## Neurospora crassa NCU09194, Nuclease S1 [Q1K6E5]

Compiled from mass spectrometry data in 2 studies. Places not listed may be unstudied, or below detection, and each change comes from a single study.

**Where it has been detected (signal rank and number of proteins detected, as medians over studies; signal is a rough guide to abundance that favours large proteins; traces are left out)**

cultured cells [#1100 of 3600 (1 study)]
mycelium [#1200 of 3600 (1 study)]
conidia [#1400 of 3600 (1 study)]